Caenorhabditis elegans CELE_T05F1.2 (F-box associated domain-containing protein)

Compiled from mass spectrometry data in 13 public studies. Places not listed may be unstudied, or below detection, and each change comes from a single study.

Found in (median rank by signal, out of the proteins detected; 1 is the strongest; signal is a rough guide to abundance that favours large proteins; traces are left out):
  embryo; #540 of 1900 (1 study)
  whole body; #2200 of 5100 (2 studies, 2000 to 2400)
  whole animal; #2400 of 5500 (2 studies, 1900 to 2900)
  young adult; #2600 of 5400 (1 study)
  whole organism; #2400 of 4500 (5 studies, 1400 to 3500)

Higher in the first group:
  ufd-3 mutant vs wild type — whole Caenorhabditis elegans worms — 1.6× (n=3)
  cisplatin (300 ug/ml, 6 h) vs untreated — 1-day-old adult Caenorhabditis elegans wild-type worms — 1.9× (n=4)
  cisplatin (300 ug/ml, 6 h) vs untreated, in sek-1 mutants — 1-day-old adult Caenorhabditis elegans sek-1 mutant worms — 1.8× (n=4)

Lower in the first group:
  5-Ph-IAA-AM (SNA-3 degron depletion) vs DMSO — embryo extracts of C. elegans expressing GFP-tagged SNA-2 and auxin-degron-tagged SNA-3 — 2.4× (n=2)
  day 6 vs day 0, wild type — insoluble protein aggregates from Caenorhabditis elegans — 1.8× (n=3)

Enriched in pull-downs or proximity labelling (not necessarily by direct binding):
  mCherry::DRSH-1 pull-down vs wild-type control pull-down — anti-RFP pull-downs from gravid adult Caenorhabditis elegans — 2.6× (n=4)